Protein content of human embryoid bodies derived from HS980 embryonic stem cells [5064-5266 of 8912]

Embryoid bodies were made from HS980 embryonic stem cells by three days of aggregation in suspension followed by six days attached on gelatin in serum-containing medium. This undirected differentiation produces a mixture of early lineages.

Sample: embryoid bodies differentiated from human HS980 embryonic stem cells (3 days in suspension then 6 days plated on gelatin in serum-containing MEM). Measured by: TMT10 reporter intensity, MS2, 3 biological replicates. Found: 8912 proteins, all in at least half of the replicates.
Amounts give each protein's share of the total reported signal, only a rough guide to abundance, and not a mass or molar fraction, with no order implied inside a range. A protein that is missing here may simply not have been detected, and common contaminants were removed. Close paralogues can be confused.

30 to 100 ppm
ATP-binding cassette sub-family B member 10, mitochondrial (ABCB10); Costars family protein ABRACL (ABRACL); Acyl-coenzyme A thioesterase 8 (ACOT8); Beta-centractin (ACTR1B); Fructose-bisphosphate aldolase B (ALDOB); E3 ubiquitin-protein ligase AMFR (AMFR); AP-1 complex subunit sigma-2 (AP1S2); ADP-ribosylation factor-like protein 2-binding protein (ARL2BP); Actin-related protein 2/3 complex subunit 1B (ARPC1B); Autophagy-related protein 2 homolog A (ATG2A); ATP synthase F(0) complex subunit k, mitochondrial (ATP5MK); Biogenesis of lysosome-related organelles complex 1 subunit 6 (BLOC1S6); UPF0711 protein C18orf21 (C18orf21); Uncharacterized protein C1orf50 (C1orf50); UPF0488 protein C8orf33 (C8orf33); Coiled-coil domain-containing protein 85C (CCDC85C); CD59 glycoprotein (CD59); Centrosome-associated protein CEP250 (CEP250); Centrin-3 (CETN3); Choline kinase alpha (CHKA); Cytoskeleton-associated protein 2 (CKAP2).
Cyclin-dependent kinases regulatory subunit 2 (CKS2); Lipid scramblase CLPTM1L (CLPTM1L); Claspin (CLSPN); Cytochrome c oxidase assembly factor 6 homolog (COA6); Collagen alpha-1(II) chain (COL2A1); COMM domain-containing protein 1 (COMMD1); Ubiquinone biosynthesis protein COQ9, mitochondrial (COQ9); Carboxypeptidase Z (CPZ); Carnitine O-acetyltransferase (CRAT); Disco-interacting protein 2 homolog C (DIP2C); ATP synthase subunit s, mitochondrial (DMAC2L); 2-(3-amino-3-carboxypropyl)histidine synthase subunit 2 (DPH2); Ectopic P granules protein 5 homolog (EPG5); Ergosterol biosynthetic protein 28 homolog (ERG28); Endoplasmic reticulum-Golgi intermediate compartment protein 2 (ERGIC2); FAS-associated death domain protein (FADD); Protein FAM110A (FAM110A); Protein FAM193B (FAM193B); Protein FAM3A (FAM3A); F-box only protein 28 (FBXO28); F-box only protein 3 (FBXO3).
Tyrosine-protein kinase Fer (FER); FH2 domain-containing protein 1 (FHDC1); Forkhead box protein O1 (FOXO1); Protein FRA10AC1 (FRA10AC1); FERM domain-containing protein 6 (FRMD6); tRNA (cytidine(32)/guanosine(34)-2'-O)-methyltransferase (FTSJ1); Glucose-6-phosphatase 3 (G6PC3); Growth arrest-specific protein 7 (GAS7); Endothelial transcription factor GATA-2 (GATA2); Gem-associated protein 7 (GEMIN7); DNA replication complex GINS protein PSF1 (GINS1); Glycosyltransferase 8 domain-containing protein 1 (GLT8D1); Geminin (GMNN); N-acetylglucosamine-1-phosphotransferase subunits alpha/beta (GNPTAB); GSK3B-interacting protein (GSKIP); GDH/6PGL endoplasmic bifunctional protein (H6PD); Intraflagellar transport protein 172 homolog (IFT172); Kelch repeat and BTB domain-containing protein 4 (KBTBD4); Alpha-ketoglutarate dehydrogenase component 4 (KGD4); Kin of IRRE-like protein 1 (KIRREL1); Lethal(3)malignant brain tumor-like protein 3 (L3MBTL3).
Transcription factor MafF (MAFF); Mitogen-activated protein kinase kinase kinase 20 (MAP3K20); Mitogen-activated protein kinase 9 (MAPK9); MAP kinase-activated protein kinase 3 (MAPKAPK3); Mitotic deacetylase-associated SANT domain protein (MIDEAS); Malonyl-CoA decarboxylase, mitochondrial (MLYCD); Multiple myeloma tumor-associated protein 2 (MMTAG2); Large ribosomal subunit protein mL54 (MRPL54); Methylsterol monooxygenase 1 (MSMO1); Homeobox protein MSX-2 (MSX2); N-alpha-acetyltransferase 30 (NAA30); NAD kinase (NADK); NADH dehydrogenase [ubiquinone] 1 alpha subcomplex subunit 11 (NDUFA11); NADH dehydrogenase [ubiquinone] 1 alpha subcomplex assembly factor 3 (NDUFAF3); NADH dehydrogenase [ubiquinone] 1 beta subcomplex subunit 11, mitochondrial (NDUFB11); NADH dehydrogenase [ubiquinone] iron-sulfur protein 6, mitochondrial (NDUFS6); Nebulin (NEB); Nectin-4 (NECTIN4); Nicotinamide/nicotinic acid mononucleotide adenylyltransferase 1 (NMNAT1); Protein FAN (NSMAF); NAD-capped RNA hydrolase NUDT12 (NUDT12).
2'-5'-oligoadenylate synthase 3 (OAS3); OCIA domain-containing protein 1 (OCIAD1); 5-oxoprolinase (OPLAH); OTU domain-containing protein 7B (OTUD7B); Myomegalin (PDE4DIP); PDZ domain-containing protein 8 (PDZD8); PHD finger protein 14 (PHF14); Phosphatidylinositol 3-kinase regulatory subunit beta (PIK3R2); 1-phosphatidylinositol 3-phosphate 5-kinase (PIKFYVE); DNA-directed RNA polymerase II subunit GRINL1A (POLR2M); 5'-AMP-activated protein kinase subunit beta-1 (PRKAB1); Prominin-1 (PROM1); Receptor-type tyrosine-protein phosphatase mu (PTPRM); Prenylated Rab acceptor protein 1 (RABAC1); E3 ubiquitin-protein ligase RAD18 (RAD18); Rap1 GTPase-activating protein 2 (RAP1GAP2); Retinoic acid receptor responder protein 2 (RARRES2); Receptor expression-enhancing protein 3 (REEP3); Ral guanine nucleotide dissociation stimulator-like 2 (RGL2); E3 ubiquitin-protein ligase RNF14 (RNF14); Ribosomal protein S6 kinase alpha-5 (RPS6KA5).
Neuronal-specific septin-3 (SEPTIN3); SH3 domain-binding protein 5 (SH3BP5); Nucleotide exchange factor SIL1 (SIL1); SIN3-HDAC complex-associated factor (SINHCAF); Natural resistance-associated macrophage protein 2 (SLC11A2); Large neutral amino acids transporter small subunit 4 (SLC43A2); Beta-1-syntrophin (SNTB1); 28S rRNA (uridine-N(3))-methyltransferase (SPOUT1); Translocon-associated protein subunit alpha (SSR1); Transcription initiation factor TFIID subunit 9B (TAF9B); Transcription factor E2-alpha (TCF3); Telomeric repeat-binding factor 1 (TERF1); Transforming growth factor beta-1-induced transcript 1 protein (TGFB1I1); Homeobox protein TGIF1 (TGIF1); Mitochondrial import inner membrane translocase subunit Tim8 A (TIMM8A); Translation machinery-associated protein 16 (TMA16); Bax inhibitor 1 (TMBIM6); E3 ubiquitin-protein ligase TRIM13 (TRIM13); Tripartite motif-containing protein 59 (TRIM59); tRNA-splicing endonuclease subunit Sen34 (TSEN34); Pre-rRNA-processing protein TSR2 homolog (TSR2).
Tuftelin (TUFT1); Ubiquitin-conjugating enzyme E2 T (UBE2T); Ubinuclein-1 (UBN1); UBX domain-containing protein 6 (UBXN6); WW domain-containing transcription regulator protein 1 (WWTR1); Transcriptional regulator Kaiso (ZBTB33); Zinc finger CCHC-type and RNA-binding motif-containing protein 1 (ZCRB1); AN1-type zinc finger protein 5 (ZFAND5); Zinc finger protein 143 (ZNF143).

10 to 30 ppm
Tyrosine-protein kinase ABL1 (ABL1); Acyl-CoA dehydrogenase family member 10 (ACAD10); 5-aminolevulinate synthase, non-specific, mitochondrial (ALAS1); AP-5 complex subunit zeta-1 (AP5Z1); ARL14 effector protein (ARL14EP); Arylsulfatase L (ARSL); V-type proton ATPase subunit C 2 (ATP6V1C2); Biogenesis of lysosome-related organelles complex 1 subunit 5 (BLOC1S5).
BMP-2-inducible protein kinase (BMP2K); Calcium-binding and coiled-coil domain-containing protein 2 (CALCOCO2); CCAAT/enhancer-binding protein beta (CEBPB); Centrosomal protein of 41 kDa (CEP41); Cip1-interacting zinc finger protein (CIZ1); Protein canopy homolog 4 (CNPY4); Collagen alpha-1(XIV) chain (COL14A1); Protein cereblon (CRBN).
Discoidin, CUB and LCCL domain-containing protein 2 (DCBLD2); Peroxisomal 2,4-dienoyl-CoA reductase [(3E)-enoyl-CoA-producing] (DECR2); Deubiquitinase DESI2 (DESI2); Probable ATP-dependent RNA helicase DHX35 (DHX35); DnaJ homolog subfamily C member 15 (DNAJC15); Deoxyhypusine hydroxylase (DOHH); ELL-associated factor 1 (EAF1); EMILIN-1 (EMILIN1).
Transcription and mRNA export factor ENY2 (ENY2); Exosome complex component CSL4 (EXOSC1); Exostosin-like 3 (EXTL3); Prolyl endopeptidase FAP (FAP); Fidgetin (FIGN); Forkhead box protein K2 (FOXK2); GATA zinc finger domain-containing protein 1 (GATAD1); Glucocorticoid-induced transcript 1 protein (GLCCI1).
HIRA-interacting protein 3 (HIRIP3); Intraflagellar transport protein 74 homolog (IFT74); KAT8 regulatory NSL complex subunit 3 (KANSL3); Small kinetochore-associated protein (KNSTRN); Lipase maturation factor 2 (LMF2); Myc-associated zinc finger protein (MAZ); Mixed lineage kinase domain-like protein (MLKL); Alpha-N-acetylglucosaminidase (NAGLU).
NADH dehydrogenase [ubiquinone] iron-sulfur protein 8, mitochondrial (NDUFS8); Nuclear respiratory factor 1 (NRF1); Oxidized purine nucleoside triphosphate hydrolase (NUDT1); PAN2-PAN3 deadenylation complex subunit PAN3 (PAN3); POZ-, AT hook-, and zinc finger-containing protein 1 (PATZ1); 1-phosphatidylinositol 4,5-bisphosphate phosphodiesterase gamma-2 (PLCG2); cAMP-dependent protein kinase catalytic subunit beta (PRKACB); Protein kinase C zeta type (PRKCZ).
Prostaglandin G/H synthase 1 (PTGS1); Stromal membrane-associated protein 2 (SMAP2); Alpha-synuclein (SNCA); Stathmin-2 (STMN2); Extracellular sulfatase Sulf-1 (SULF1); Extracellular sulfatase Sulf-2 (SULF2); TATA box-binding protein-like 1 (TBPL1); Tyrosyl-DNA phosphodiesterase 2 (TDP2).
Tissue factor pathway inhibitor 2 (TFPI2); Mitochondrial import inner membrane translocase subunit Tim17-B (TIMM17B); Transmembrane protein 192 (TMEM192); Trinucleotide repeat-containing gene 18 protein (TNRC18); Torsin-1B (TOR1B); Tetraspanin-15 (TSPAN15); Thiosulfate sulfurtransferase/rhodanese-like domain-containing protein 2 (TSTD2); Tubulin alpha-1B chain (TUBA1B).
Ceramide glucosyltransferase (UGCG); WD repeat domain phosphoinositide-interacting protein 1 (WIPI1); Zinc finger protein 600 (ZNF600); Zinc finger SWIM domain-containing protein 8 (ZSWIM8).